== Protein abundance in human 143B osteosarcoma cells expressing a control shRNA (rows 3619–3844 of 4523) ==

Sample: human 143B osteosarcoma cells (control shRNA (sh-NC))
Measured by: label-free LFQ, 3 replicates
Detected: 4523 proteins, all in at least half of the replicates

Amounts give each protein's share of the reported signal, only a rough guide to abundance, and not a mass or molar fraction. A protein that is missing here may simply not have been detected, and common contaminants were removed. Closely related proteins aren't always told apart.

rank	symbol	description	amount (ppm)	detected in
3619	MIS12	Protein MIS12 homolog	21	3/3
3620	ITGA6	Integrin alpha-6	21	3/3
3621	SPC25	Kinetochore protein Spc25	21	3/3
3622	RIN1	Ras and Rab interactor 1	21	3/3
3623	C2CD5	C2 domain-containing protein 5	21	3/3
3624	EPS8	Epidermal growth factor receptor kinase substrate 8	21	3/3
3625	GJA1	Gap junction alpha-1 protein	21	3/3
3626	GMEB2	Glucocorticoid modulatory element-binding protein 2	21	3/3
3627	DDX55	ATP-dependent RNA helicase DDX55	21	3/3
3628	FANCD2	Fanconi anemia group D2 protein	21	3/3
3629	ACSL1	Long-chain-fatty-acid--CoA ligase 1	21	3/3
3630	IFT27	Intraflagellar transport protein 27 homolog	21	3/3
3631	USP34	Ubiquitin carboxyl-terminal hydrolase 34	21	3/3
3632	KCTD14	BTB/POZ domain-containing protein KCTD14	21	3/3
3633	PUM2	Pumilio homolog 2	21	3/3
3634	SNUPN	Snurportin-1	21	3/3
3635	MTERF4	Transcription termination factor 4, mitochondrial	21	3/3
3636	GOLGA3	Golgin subfamily A member 3	21	3/3
3637	ECD	Protein ecdysoneless homolog	21	3/3
3638	COL6A1	Collagen alpha-1(VI) chain	21	3/3
3639	RAB27A	Ras-related protein Rab-27A	21	2/3
3640	KIF5C	Kinesin heavy chain isoform 5C	21	3/3
3641	POR	NADPH--cytochrome P450 reductase	21	3/3
3642	CEP97	Centrosomal protein of 97 kDa	21	3/3
3643	DNAJC17	DnaJ homolog subfamily C member 17	21	3/3
3644	ARFGEF1	Brefeldin A-inhibited guanine nucleotide-exchange protein 1	21	3/3
3645	CENPB	Major centromere autoantigen B	21	3/3
3646	TAF4	Transcription initiation factor TFIID subunit 4	21	2/3
3647	ZC3H4	Zinc finger CCCH domain-containing protein 4	20	3/3
3648	RABL6	Rab-like protein 6	20	3/3
3649	TRMU	Mitochondrial tRNA-specific 2-thiouridylase 1	20	2/3
3650	SLC9A6	Sodium/hydrogen exchanger 6	20	3/3
3651	TMEM106B	Transmembrane protein 106B	20	3/3
3652	TRIM32	E3 ubiquitin-protein ligase TRIM32	20	3/3
3653	CMC4	Cx9C motif-containing protein 4	20	2/3
3654	PAK1	Serine/threonine-protein kinase PAK 1	20	3/3
3655	TRAPPC4	Trafficking protein particle complex subunit 4	20	3/3
3656	UBE3C	Ubiquitin-protein ligase E3C	20	3/3
3657	CD46	Membrane cofactor protein	20	3/3
3658	NOP53	Ribosome biogenesis protein NOP53	20	3/3
3659	ASCC2	Activating signal cointegrator 1 complex subunit 2	20	3/3
3660	MKLN1	Muskelin	20	3/3
3661	ANKRD17	Ankyrin repeat domain-containing protein 17	20	3/3
3662	DCP1B	mRNA-decapping enzyme 1B	20	3/3
3663	TCF25	Ribosome quality control complex subunit TCF25	20	3/3
3664	CORO2B	Coronin-2B	20	3/3
3665	TSSC4	U5 small nuclear ribonucleoprotein TSSC4	20	3/3
3666	MORC2	ATPase MORC2	20	3/3
3667	RFTN1	Raftlin	20	3/3
3668	RBPMS	RNA-binding protein with multiple splicing	20	3/3
3669	TUT7	Terminal uridylyltransferase 7	20	3/3
3670	BRD7	Bromodomain-containing protein 7	20	3/3
3671	CNOT2	CCR4-NOT transcription complex subunit 2	20	3/3
3672	MPZL1	Myelin protein zero-like protein 1	20	3/3
3673	FERMT1	Fermitin family homolog 1	20	3/3
3674	CLP1	Polyribonucleotide 5'-hydroxyl-kinase Clp1	20	3/3
3675	NCKIPSD	NCK-interacting protein with SH3 domain	20	3/3
3676	GPKOW	G-patch domain and KOW motifs-containing protein	20	3/3
3677	UBR2	E3 ubiquitin-protein ligase UBR2	20	3/3
3678	TMEM126A	Transmembrane protein 126A	20	3/3
3679	NAXD	ATP-dependent (S)-NAD(P)H-hydrate dehydratase	20	3/3
3680	NAA20	N-alpha-acetyltransferase 20	20	3/3
3681	RIPK2	Receptor-interacting serine/threonine-protein kinase 2	20	3/3
3682	GLT8D1	Glycosyltransferase 8 domain-containing protein 1	20	3/3
3683	INPP5F	Phosphatidylinositide phosphatase SAC2	20	3/3
3684	NARS2	Asparaginyl-tRNA synthetase	20	3/3
3685	SLFN5	Schlafen family member 5	20	3/3
3686	ZC3H7A	Zinc finger CCCH domain-containing protein 7A	20	3/3
3687	CSPG4	Chondroitin sulfate proteoglycan 4	20	2/3
3688	CDC123	Translation initiation factor eIF2 assembly protein	20	2/3
3689	MTX1	Metaxin-1	20	3/3
3690	MMUT	Methylmalonyl-CoA mutase, mitochondrial	20	3/3
3691	IGSF3	Immunoglobulin superfamily member 3	19	3/3
3692	COG1	Conserved oligomeric Golgi complex subunit 1	19	3/3
3693	ERC1	ELKS/Rab6-interacting/CAST family member 1	19	3/3
3694	RNF25	E3 ubiquitin-protein ligase RNF25	19	3/3
3695	DHRS3	Short-chain dehydrogenase/reductase 3	19	3/3
3696	PLCB3	1-phosphatidylinositol 4,5-bisphosphate phosphodiesterase beta-3	19	3/3
3697	KIN	DNA/RNA-binding protein KIN17	19	3/3
3698	ANKRD13A	Ankyrin repeat domain-containing protein 13A	19	3/3
3699	TSR3	18S rRNA aminocarboxypropyltransferase	19	3/3
3700	KIF1B	Kinesin-like protein KIF1B	19	3/3
3701	CC2D1B	Coiled-coil and C2 domain-containing protein 1B	19	3/3
3702	DMAP1	DNA methyltransferase 1-associated protein 1	19	3/3
3703	TAF1	Transcription initiation factor TFIID subunit 1	19	3/3
3704	CYB5R4	Cytochrome b5 reductase 4	19	3/3
3705	SYNRG	Synergin gamma	19	2/3
3706	RPAIN	RPA-interacting protein	19	3/3
3707	HDAC3	Histone deacetylase 3	19	3/3
3708	SEPTIN6	Septin-6	19	3/3
3709	SCD5	Stearoyl-CoA desaturase 5	19	3/3
3710	TRAF6	TNF receptor-associated factor 6	19	3/3
3711	RBMS1	RNA-binding motif, single-stranded-interacting protein 1	19	3/3
3712	MYEF2	Myelin expression factor 2	19	3/3
3713	CNOT10	CCR4-NOT transcription complex subunit 10	19	3/3
3714	GLIPR2	Golgi-associated plant pathogenesis-related protein 1	19	3/3
3715	INPPL1	Phosphatidylinositol 3,4,5-trisphosphate 5-phosphatase 2	19	3/3
3716	DYNLT3	Dynein light chain Tctex-type 3	19	3/3
3717	TBC1D9B	TBC1 domain family member 9B	19	3/3
3718	GRIPAP1	GRIP1-associated protein 1	19	3/3
3719	UNC119B	Protein unc-119 homolog B	19	3/3
3720	ZWILCH	Protein zwilch homolog	19	3/3
3721	SCFD2	Sec1 family domain-containing protein 2	19	3/3
3722	CDCA8	Borealin	19	3/3
3723	VAMP7	Vesicle-associated membrane protein 7	19	3/3
3724	ASAH1	Acid ceramidase	19	3/3
3725	ACP6	Lysophosphatidic acid phosphatase type 6	19	3/3
3726	SLC25A20	Mitochondrial carnitine/acylcarnitine carrier protein	19	3/3
3727	RETSAT	All-trans-retinol 13,14-reductase	19	3/3
3728	CRAT	Carnitine O-acetyltransferase	19	3/3
3729	LEMD2	LEM domain-containing protein 2	19	3/3
3730	ANAPC4	Anaphase-promoting complex subunit 4	19	3/3
3731	LRRC8A	Volume-regulated anion channel subunit LRRC8A	19	3/3
3732	LIN28B	Protein lin-28 homolog B	19	3/3
3733	MORF4L1	Mortality factor 4-like protein 1	19	3/3
3734	FAR1	Fatty acyl-CoA reductase 1	19	3/3
3735	MIA3	Transport and Golgi organization protein 1 homolog	19	3/3
3736	COG6	Conserved oligomeric Golgi complex subunit 6	19	3/3
3737	PDPK1/PDPK2P	3-phosphoinositide-dependent protein kinase 1	19	3/3
3738	AFG2B	ATPase family gene 2 protein homolog B	19	3/3
3739	GHITM	Growth hormone-inducible transmembrane protein	19	3/3
3740	RBM6	RNA-binding protein 6	19	3/3
3741	MORF4L2	Mortality factor 4-like protein 2	19	3/3
3742	MARK3	MAP/microtubule affinity-regulating kinase 3	19	3/3
3743	THNSL1	Threonine synthase-like 1	19	3/3
3744	PDCD2L	Programmed cell death protein 2-like	19	2/3
3745	RAC2	Ras-related C3 botulinum toxin substrate 2	19	3/3
3746	LPCAT4	Lysophospholipid acyltransferase LPCAT4	19	3/3
3747	ACAD10	Acyl-CoA dehydrogenase family member 10	19	3/3
3748	CST3	Cystatin-C	19	3/3
3749	TGS1	Trimethylguanosine synthase	19	3/3
3750	RAB31	Ras-related protein Rab-31	19	3/3
3751	TEX264	Testis-expressed protein 264	19	3/3
3752	SNAP29	Synaptosomal-associated protein 29	19	3/3
3753	ZNG1A/ZNG1B	Zinc-regulated GTPase metalloprotein activator 1A	19	3/3
3754	DDX49	Probable ATP-dependent RNA helicase DDX49	19	3/3
3755	PTPN9	Tyrosine-protein phosphatase non-receptor type 9	19	3/3
3756	NSMCE4A	Non-structural maintenance of chromosomes element 4 homolog A	19	3/3
3757	TBC1D15	TBC1 domain family member 15	19	3/3
3758	LSS	Lanosterol synthase	19	3/3
3759	SURF6	Surfeit locus protein 6	19	2/3
3760	COMMD9	COMM domain-containing protein 9	19	3/3
3761	METTL16	RNA N(6)-adenosine-methyltransferase METTL16	19	3/3
3762	COX20	Cytochrome c oxidase assembly protein COX20, mitochondrial	18	2/3
3763	ABCB10	ATP-binding cassette sub-family B member 10, mitochondrial	18	3/3
3764	CCDC85C	Coiled-coil domain-containing protein 85C	18	3/3
3765	L2HGDH	L-2-hydroxyglutarate dehydrogenase, mitochondrial	18	3/3
3766	GRAMD1B	Protein Aster-B	18	3/3
3767	WASHC2C/WASHC2A	WASH complex subunit 2C	18	3/3
3768	NOL4L/NOL4	Nucleolar protein 4-like	18	3/3
3769	NFKBIB	NF-kappa-B inhibitor beta	18	3/3
3770	METTL13	eEF1A lysine and N-terminal methyltransferase	18	3/3
3771	FKBP14	Peptidyl-prolyl cis-trans isomerase FKBP14	18	3/3
3772	UFC1	Ubiquitin-fold modifier-conjugating enzyme 1	18	3/3
3773	MRPL55	Large ribosomal subunit protein mL55	18	3/3
3774	FMNL3	Formin-like protein 3	18	3/3
3775	AVEN	Cell death regulator Aven	18	3/3
3776	EHHADH	Peroxisomal bifunctional enzyme	18	3/3
3777	MFN2	Mitofusin-2	18	3/3
3778	SLC27A4	Long-chain fatty acid transport protein 4	18	3/3
3779	THOC7	THO complex subunit 7	18	3/3
3780	LNPK	Endoplasmic reticulum junction formation protein lunapark	18	3/3
3781	PRKCI	Protein kinase C iota type	18	3/3
3782	TTC9C	Tetratricopeptide repeat protein 9C	18	2/3
3783	UBAP1	Ubiquitin-associated protein 1	18	2/3
3784	IQGAP2	Ras GTPase-activating-like protein IQGAP2	18	3/3
3785	CCDC9	Coiled-coil domain-containing protein 9	18	3/3
3786	YARS2	Tyrosine--tRNA ligase, mitochondrial	18	3/3
3787	PNPLA2	Patatin-like phospholipase domain-containing protein 2	18	3/3
3788	HSCB	Iron-sulfur cluster co-chaperone protein HscB	18	3/3
3789	ARHGAP29	Rho GTPase-activating protein 29	18	3/3
3790	ISCA1	Iron-sulfur cluster assembly 1 homolog, mitochondrial	18	3/3
3791	LIMD1	LIM domain-containing protein 1	18	3/3
3792	TAF15	TATA-binding protein-associated factor 2N	18	3/3
3793	FOXK2	Forkhead box protein K2	18	3/3
3794	TAOK3	Serine/threonine-protein kinase TAO3	18	3/3
3795	TMEM222	Transmembrane protein 222	18	3/3
3796	NUSAP1	Nucleolar and spindle-associated protein 1	18	3/3
3797	HTT	Huntingtin	18	3/3
3798	TFB1M	Dimethyladenosine transferase 1, mitochondrial	18	3/3
3799	ESM1	Endothelial cell-specific molecule 1	18	2/3
3800	CTDP1	RNA polymerase II subunit A C-terminal domain phosphatase	18	3/3
3801	QSOX2	Sulfhydryl oxidase 2	18	3/3
3802	STX10	Syntaxin-10	18	3/3
3803	IKBKG	NF-kappa-B essential modulator	18	3/3
3804	NRP1	Neuropilin-1	18	3/3
3805	TRAPPC13	Trafficking protein particle complex subunit 13	18	3/3
3806	ALDH6A1	Methylmalonate-semialdehyde/malonate-semialdehyde dehydrogenase [acylating], mitochondrial	18	3/3
3807	INTS13	Integrator complex subunit 13	18	3/3
3808	RAB11FIP1	Rab11 family-interacting protein 1	18	3/3
3809	URB2	Unhealthy ribosome biogenesis protein 2 homolog	18	3/3
3810	TOM1L1	TOM1-like protein 1	18	3/3
3811	CCNA2	Cyclin-A2	18	3/3
3812	REEP4	Receptor expression-enhancing protein 4	18	3/3
3813	PRR12	Proline-rich protein 12	18	3/3
3814	JMJD1C	Probable JmjC domain-containing histone demethylation protein 2C	18	3/3
3815	CBR4	3-oxoacyl-[acyl-carrier-protein] reductase	18	3/3
3816	TAF5	Transcription initiation factor TFIID subunit 5	18	3/3
3817	RPUSD3	Mitochondrial mRNA pseudouridine synthase RPUSD3	18	3/3
3818	EGLN1	Egl nine homolog 1	18	3/3
3819	ECE1	Endothelin-converting enzyme 1	18	3/3
3820	KIF3B	Kinesin-like protein KIF3B	18	3/3
3821	FAM98C	Protein FAM98C	18	3/3
3822	ZBTB21	Zinc finger and BTB domain-containing protein 21	18	3/3
3823	AGL	Glycogen debranching enzyme	18	3/3
3824	PPP1R13B	Apoptosis-stimulating of p53 protein 1	18	2/3
3825	PALLD	Palladin	18	3/3
3826	MALT1	Mucosa-associated lymphoid tissue lymphoma translocation protein 1	18	3/3
3827	VAV2	Guanine nucleotide exchange factor VAV2	18	3/3
3828	WDSUB1	WD repeat, SAM and U-box domain-containing protein 1	18	3/3
3829	SPRYD7	SPRY domain-containing protein 7	18	3/3
3830	RMC1	Regulator of MON1-CCZ1 complex	18	3/3
3831	NACC1	Nucleus accumbens-associated protein 1	18	3/3
3832	MTR	Methionine synthase	18	3/3
3833	FAM114A1	Protein NOXP20	18	3/3
3834	MEN1	Menin	17	3/3
3835	TEAD1/TEAD4	Transcriptional enhancer factor TEF-1	17	2/3
3836	PDPR	Pyruvate dehydrogenase phosphatase regulatory subunit, mitochondrial	17	3/3
3837	SV2A	Synaptic vesicle glycoprotein 2A	17	3/3
3838	MAX	Protein max	17	3/3
3839	MTX3	Metaxin-3	17	3/3
3840	MED23	Mediator of RNA polymerase II transcription subunit 23	17	3/3
3841	SLAIN2	SLAIN motif-containing protein 2	17	3/3
3842	CENPF	Centromere protein F	17	3/3
3843	EIF2AK4	eIF-2-alpha kinase GCN2	17	3/3
3844	SMG6	Telomerase-binding protein EST1A	17	3/3